LMOD3 (WH2 domain-containing protein) in Gallus gallus

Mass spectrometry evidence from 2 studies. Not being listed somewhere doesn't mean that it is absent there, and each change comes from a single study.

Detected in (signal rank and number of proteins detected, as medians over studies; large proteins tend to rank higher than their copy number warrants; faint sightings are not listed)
* skeletal muscle  no. 670 of 1000 (1 study)

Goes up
* day 15 vs day 1 of chondrogenic culture [chondrogenic micromass cultures from chicken embryonic limb bud chondroprogenitor cells]: 2.8x (n=3)
* day 6 vs day 1 of chondrogenic culture [chondrogenic micromass cultures from chicken embryonic limb bud chondroprogenitor cells]: 3.3x (n=3)